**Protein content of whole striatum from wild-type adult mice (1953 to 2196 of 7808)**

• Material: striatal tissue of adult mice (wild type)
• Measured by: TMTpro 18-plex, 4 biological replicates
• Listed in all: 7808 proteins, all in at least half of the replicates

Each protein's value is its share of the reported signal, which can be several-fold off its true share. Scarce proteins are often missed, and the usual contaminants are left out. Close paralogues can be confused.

Calcium/calmodulin-dependent protein kinase kinase 1 (Camkk1): 50 ppm; Large ribosomal subunit protein eL33 (Rpl35a): 50 ppm; Septin-10 (Septin10): 50 ppm; Myelin expression factor 2 (Myef2): 50 ppm; Fragile X mental retardation syndrome-related protein 2 (Fxr2): 50 ppm; Syntaxin-binding protein 5 (Stxbp5): 50 ppm; Cytochrome c oxidase subunit 1 (Mtco1): 50 ppm; Peptidyl-prolyl cis-trans isomerase FKBP2 (Fkbp2): 50 ppm; Myeloid-derived growth factor (Mydgf): 50 ppm; BTB/POZ domain-containing protein 9 (Btbd9): 50 ppm; Plexin-A3 (Plxna3): 50 ppm; Tropomodulin-3 (Tmod3): 50 ppm; Serine protease HTRA2, mitochondrial (Htra2): 50 ppm.
Serine/arginine-rich-splicing factor 4 (Srsf4): 50 ppm; E3 ubiquitin-protein ligase UBR4 (Ubr4): 50 ppm; Ankyrin repeat domain-containing protein 63 (Ankrd63): 50 ppm; SNW domain-containing protein 1 (Snw1): 50 ppm; Outer mitochondrial transmembrane helix translocase (Atad1): 50 ppm; TBC1 domain family member 24 (Tbc1d24): 50 ppm; Gamma-aminobutyric acid receptor subunit alpha-3 (Gabra3): 49 ppm; Ubiquitin-associated protein 2-like (Ubap2l): 49 ppm; ELAV-like protein 4 (Elavl4): 49 ppm; Idh3g: 49 ppm; RuvB-like 1 (Ruvbl1): 49 ppm; Potassium voltage-gated channel, shaker-related subfamily, beta member 3 (Kcnab3): 49 ppm; Myotrophin (Mtpn): 49 ppm.
3-hydroxyacyl-CoA dehydrogenase type-2 (Hsd17b10): 49 ppm; ATP-sensitive inward rectifier potassium channel 10 (Kcnj10): 49 ppm; Aminoacyl tRNA synthase complex-interacting multifunctional protein 2 (Aimp2): 49 ppm; Guanine nucleotide-binding protein G(I)/G(S)/G(O) subunit gamma-4 (Gng4): 49 ppm; Prolyl endopeptidase-like (Prepl): 49 ppm; Protein O-GlcNAcase (Oga): 49 ppm; Disco-interacting protein 2 homolog C (Dip2c): 49 ppm; Tumor protein p63-regulated gene 1-like protein (Tprg1l): 49 ppm; Golgin subfamily A member 4 (Golga4): 49 ppm; Prefoldin subunit 4 (Pfdn4): 49 ppm; Acylphosphatase-1 (Acyp1): 48 ppm; Acyl-coenzyme A thioesterase 11 (Acot11): 48 ppm; Methylcrotonoyl-CoA carboxylase beta chain, mitochondrial (Mccc2): 48 ppm.
CD81 antigen (Cd81): 48 ppm; Guanine nucleotide-binding protein-like 1 (Gnl1): 48 ppm; Histidine--tRNA ligase, cytoplasmic (Hars1): 48 ppm; Small ribosomal subunit protein eS27 (Rps27): 48 ppm; Tripartite motif-containing protein 3 (Trim3): 48 ppm; Ubiquitin carboxyl-terminal hydrolase isozyme L3 (Uchl3): 48 ppm; cAMP-dependent protein kinase type I-beta regulatory subunit (Prkar1b): 48 ppm; Enhancer of rudimentary homolog (Erh): 48 ppm; Microtubule-actin cross-linking factor 1 (Macf1): 48 ppm; Charged multivesicular body protein 3 (Chmp3): 48 ppm; Small G protein signaling modulator 1 (Sgsm1): 48 ppm; Serine/threonine-protein phosphatase 2A 56 kDa regulatory subunit gamma isoform (Ppp2r5c): 48 ppm; Importin subunit alpha-4 (Kpna3): 48 ppm.
ELAV-like protein 2 (Elavl2): 48 ppm; Erbin (Erbin): 48 ppm; NAD-dependent malic enzyme, mitochondrial (Me2): 48 ppm; Transcription factor BTF3 homolog 4 (Btf3l4): 48 ppm; C-Jun-amino-terminal kinase-interacting protein 4 (Spag9): 48 ppm; CCA tRNA nucleotidyltransferase 1, mitochondrial (Trnt1): 47 ppm; Unconventional myosin-X (Myo10): 47 ppm; Vesicle-associated membrane protein 7 (Vamp7): 47 ppm; Electroneutral sodium bicarbonate exchanger 1 (Slc4a8): 47 ppm; Adenylate kinase 4, mitochondrial (Ak4): 47 ppm; Anamorsin (Ciapin1): 47 ppm; Polyadenylate-binding protein (Pabpc4): 47 ppm; Terminal nucleotidyltransferase 5B (Tent5b): 47 ppm.
Serine/threonine-protein kinase SIK3 (Sik3): 47 ppm; Dynactin subunit 3 (Dctn3): 47 ppm; Exostosin-like 2 (Extl2): 47 ppm; Rho GTPase-activating protein 35 (Arhgap35): 47 ppm; Contactin-4 (Cntn4): 47 ppm; C-Jun-amino-terminal kinase-interacting protein 3 (Mapk8ip3): 47 ppm; SLIT-ROBO Rho GTPase-activating protein 2 (Srgap2): 47 ppm; Janus kinase and microtubule-interacting protein 3 (Jakmip3): 47 ppm; Small glutamine-rich tetratricopeptide repeat-containing protein beta (Sgtb): 47 ppm; MAP6 domain-containing protein 1 (Map6d1): 47 ppm; Transferrin receptor protein 1 (Tfrc): 47 ppm; Aminoacyl tRNA synthase complex-interacting multifunctional protein 1 (Aimp1): 47 ppm; Nuclear pore complex protein Nup155 (Nup155): 47 ppm.
Protein phosphatase 1A (Ppm1a): 47 ppm; Myeloid leukemia factor 2 (Mlf2): 47 ppm; Mitochondrial import inner membrane translocase subunit TIM50 (Timm50): 46 ppm; Ras-related protein Rab-30 (Rab30): 46 ppm; Secretory carrier-associated membrane protein 4 (Scamp4): 46 ppm; Annexin A11 (Anxa11): 46 ppm; Hepatoma-derived growth factor (Hdgf): 46 ppm; AMP deaminase 2 (Ampd2): 46 ppm; Arf-GAP with GTPase, ANK repeat and PH domain-containing protein 2 (Agap2): 46 ppm; Glutaredoxin-1 (Glrx): 46 ppm; Monoglyceride lipase (Mgll): 46 ppm; Isochorismatase domain-containing protein 2A (Isoc2a): 46 ppm; Small ribosomal subunit protein uS7 (Rps5): 46 ppm.
Intermembrane lipid transfer protein VPS13A (Vps13a): 46 ppm; Pregnancy zone protein (Pzp): 46 ppm; Unconventional myosin-IXb (Myo9b): 46 ppm; Chondroitin sulfate proteoglycan 5 (Cspg5): 46 ppm; Gamma-aminobutyric acid receptor-associated protein-like 1 (Gabarapl1): 46 ppm; Receptor-type tyrosine-protein phosphatase N2 (Ptprn2): 46 ppm; Serine/threonine-protein kinase WNK2 (Wnk2): 46 ppm; Fibroblast growth factor receptor (Fgfr2): 46 ppm; Leukocyte elastase inhibitor B (Serpinb1b): 46 ppm; UBX domain-containing protein 4 (Ubxn4): 46 ppm; Mitofusin-2 (Mfn2): 46 ppm; Inositol polyphosphate 1-phosphatase (Inpp1): 46 ppm; RNA-binding protein FXR1 (Fxr1): 46 ppm.
Large ribosomal subunit protein P2 (Rplp2): 46 ppm; RAS protein activator-like 2 (Rasal2): 45 ppm; Phosphoacetylglucosamine mutase (Pgm3): 45 ppm; Protein CDV3 (Cdv3): 45 ppm; Large ribosomal subunit protein uL6 (Rpl9): 45 ppm; Sorbin and SH3 domain-containing protein 1 (Sorbs1): 45 ppm; Nucleotide sugar transporter SLC35B4 (Slc35b4): 45 ppm; Keratin, type I cytoskeletal 20 (Krt20): 45 ppm; Fibroblast growth factor receptor 1 (Fgfr1): 45 ppm; pre-mRNA 3' end processing protein WDR33 (Wdr33): 45 ppm; Transcription factor A, mitochondrial (Tfam): 45 ppm; Calmegin (Clgn): 45 ppm; Muscleblind-like protein 1 (Mbnl1): 45 ppm.
Alpha-1,3/1,6-mannosyltransferase ALG2 (Alg2): 45 ppm; Arf-GAP with GTPase, ANK repeat and PH domain-containing protein 3 (Agap3): 45 ppm; Caytaxin (Atcay): 45 ppm; SUMO-activating enzyme subunit 1 (Sae1): 45 ppm; Diacylglycerol kinase epsilon (Dgke): 45 ppm; Fatty-acid amide hydrolase 1 (Faah): 45 ppm; Cytoglobin (Cygb): 45 ppm; Optic atrophy 3 protein homolog (Opa3): 45 ppm; Ubiquitin carboxyl-terminal hydrolase 15 (Usp15): 45 ppm; Small ribosomal subunit protein eS8 (Rps8): 45 ppm; Large ribosomal subunit protein eL21 (Rpl21): 45 ppm; Phosphofurin acidic cluster sorting protein 2 (Pacs2): 45 ppm; Casein kinase I isoform epsilon (Csnk1e): 45 ppm.
Sodium channel protein type 10 subunit alpha (Scn10a): 45 ppm; Thymosin beta-10 (Tmsb10): 45 ppm; Cyclin-dependent kinase 18 (Cdk18): 45 ppm; 6-pyruvoyl tetrahydrobiopterin synthase (Pts): 45 ppm; Serine/threonine-protein kinase MRCK beta (Cdc42bpb): 45 ppm; Small ribosomal subunit protein uS11 (Rps14): 45 ppm; Eukaryotic translation initiation factor 2 subunit 1 (Eif2s1): 44 ppm; BDNF/NT-3 growth factors receptor (Ntrk2): 44 ppm; OCIA domain-containing protein 2 (Ociad2): 44 ppm; Mitochondrial import receptor subunit TOM34 (Tomm34): 44 ppm; Regulating synaptic membrane exocytosis protein 1 (Rims1): 44 ppm; RAB11-binding protein RELCH (Relch): 44 ppm; Testis-expressed protein 2 (Tex2): 44 ppm.
Ubiquitin-like-conjugating enzyme ATG3 (Atg3): 44 ppm; G-protein coupled receptor-associated sorting protein 1 (Gprasp1): 44 ppm; Importin subunit alpha-3 (Kpna4): 44 ppm; Mammalian ependymin-related protein 1 (Epdr1): 44 ppm; Ubiquilin-1 (Ubqln1): 44 ppm; Protein arginine N-methyltransferase 8 (Prmt8): 44 ppm; Purine nucleoside phosphorylase (Pnp2): 44 ppm; Vigilin (Hdlbp): 44 ppm; Lysosome-associated membrane glycoprotein 5 (Lamp5): 44 ppm; Transcription intermediary factor 1-beta (Trim28): 44 ppm; Large ribosomal subunit protein eL29 (Rpl29): 44 ppm; Histone-lysine N-methyltransferase SETD7 (Setd7): 44 ppm; Activated RNA polymerase II transcriptional coactivator p15 (Sub1): 44 ppm.
Protein FAM210A (Fam210a): 44 ppm; Acylamino-acid-releasing enzyme (Apeh): 44 ppm; Muscleblind-like protein 2 (Mbnl2): 44 ppm; Fibroblast growth factor receptor 3 (Fgfr3): 44 ppm; Ras-related protein R-Ras2 (Rras2): 44 ppm; Cytochrome b-c1 complex subunit 6, mitochondrial (Uqcrh): 44 ppm; Four and a half LIM domains protein 1 (Fhl1): 44 ppm; Reticulocalbin-1 (Rcn1): 44 ppm; Protein deacetylase HDAC6 (Hdac6): 44 ppm; CUGBP Elav-like family member 6 (Celf6): 43 ppm; Ribonuclease inhibitor (Rnh1): 43 ppm; Beta-arrestin-1 (Arrb1): 43 ppm; Large ribosomal subunit protein eL28 (Rpl28): 43 ppm.
Small ribosomal subunit protein eS28 (Rps28): 43 ppm; Inositol polyphosphate-5-phosphatase A (Inpp5a): 43 ppm; Ras-specific guanine nucleotide-releasing factor 1 (Rasgrf1): 43 ppm; Protein LSM12 (Lsm12): 43 ppm; Cubilin (Cubn): 43 ppm; Disheveled-associated activator of morphogenesis 2 (Daam2): 43 ppm; Rho-related GTP-binding protein RhoQ (Rhoq): 43 ppm; Large ribosomal subunit protein uL16 (Rpl10): 43 ppm; Plasmolipin (Pllp): 43 ppm; SH3 and multiple ankyrin repeat domains protein 2 (Shank2): 43 ppm; Pre-mRNA-processing factor 19 (Prpf19): 43 ppm; Glycogen synthase kinase-3 alpha (Gsk3a): 43 ppm; Presequence protease, mitochondrial (Pitrm1): 43 ppm.
4-alpha-glucanotransferase (Agl): 43 ppm; Chromobox protein homolog 5 (Cbx5): 43 ppm; Trifunctional purine biosynthetic protein adenosine-3 (Gart): 43 ppm; PRKCA-binding protein (Pick1): 43 ppm; ELMO domain-containing protein 1 (Elmod1): 43 ppm; A-kinase anchor protein 7 isoform gamma (Akap7): 42 ppm; ELAV-like protein 3 (Elavl3): 42 ppm; Cysteine--tRNA ligase, cytoplasmic (Cars1): 42 ppm; Myosin phosphatase Rho-interacting protein (Mprip): 42 ppm; Constitutive coactivator of PPAR-gamma-like protein 1 (FAM120A): 42 ppm; ER membrane protein complex subunit 1 (Emc1): 42 ppm; Synaptic vesicular amine transporter (Slc18a2): 42 ppm; Adhesion G protein-coupled receptor L1 (Adgrl1): 42 ppm.
CUGBP Elav-like family member 1 (Celf1): 42 ppm; Striatin-interacting proteins 2 (Strip2): 42 ppm; KH domain-containing RNA-binding protein QKI (Qki): 42 ppm; Glutathione hydrolase 7 (Ggt7): 42 ppm; Endophilin-A3 (Sh3gl3): 42 ppm; Nrf1 protein (Nrf1): 42 ppm; Dipeptidyl peptidase 3 (Dpp3): 42 ppm; 1-acyl-sn-glycerol-3-phosphate acyltransferase gamma (Agpat3): 42 ppm; Ubiquitin-like protein 4A (Ubl4a): 42 ppm; RIKEN cDNA D430041D05 gene (D430041D05Rik): 42 ppm; Glutamine amidotransferase-like class 1 domain-containing protein 1 (Gatd1): 42 ppm; SERPINE1 mRNA-binding protein 1 (Serbp1): 42 ppm; Large neutral amino acids transporter small subunit 2 (Slc7a8): 42 ppm.
Nitric oxide synthase 1 (Nos1): 42 ppm; Syntaxin-7 (Stx7): 42 ppm; Protein S100-A1 (S100a1): 42 ppm; Serine/threonine-protein kinase TAO2 (Taok2): 42 ppm; Rab3 GTPase-activating protein catalytic subunit (Rab3gap1): 42 ppm; Cell division cycle 5-like protein (Cdc5l): 42 ppm; Potassium voltage-gated channel subfamily A member 6 (Kcna6): 42 ppm; Novel acetylcholine receptor chaperone (Tmem35a): 42 ppm; Zinc finger with KRAB and SCAN domains 16 (Zkscan16): 42 ppm; TBC1 domain family member 17 (Tbc1d17): 41 ppm; MICOS complex subunit MIC13 (Micos13): 41 ppm; Polypyrimidine tract-binding protein 2 (Ptbp2): 41 ppm; Huntingtin (Htt): 41 ppm.
Nascent polypeptide-associated complex subunit alpha, muscle-specific form (Naca): 41 ppm; Large ribosomal subunit protein uL23 (Rpl23a): 41 ppm; Sodium- and chloride-dependent glycine transporter 1 (Slc6a9): 41 ppm; Reticulocalbin-2 (Rcn2): 41 ppm; Histone H2A.Z (H2az1): 41 ppm; Small ribosomal subunit protein eS17 (Rps17): 41 ppm; Quaking (Qk): 41 ppm; CDP-diacylglycerol--inositol 3-phosphatidyltransferase (Cdipt): 41 ppm; Ectonucleoside triphosphate diphosphohydrolase 2 (Entpd2): 41 ppm; CAP-Gly domain-containing linker protein 1 (Clip1): 41 ppm; Methylcrotonoyl-CoA carboxylase subunit alpha, mitochondrial (Mccc1): 41 ppm; AH receptor-interacting protein (Aip): 41 ppm; MKIAA4062 protein (Diaph1): 41 ppm.
Protein S100-B (S100b): 41 ppm; Adenylate kinase 2, mitochondrial (Ak2): 41 ppm; Pyridoxine-5'-phosphate oxidase (Pnpo): 41 ppm; ADP-ribosylation factor-like protein 3 (Arl3): 41 ppm; Eukaryotic translation initiation factor 3 subunit I (Eif3i): 41 ppm; Cytospin-B (Specc1): 41 ppm; Medium-chain acyl-CoA ligase ACSF2, mitochondrial (Acsf2): 41 ppm; TIP41-like protein (Tiprl): 41 ppm; Inactive phospholipase C-like protein 2 (Plcl2): 40 ppm; Heterogeneous nuclear ribonucleoprotein D-like (Hnrnpdl): 40 ppm.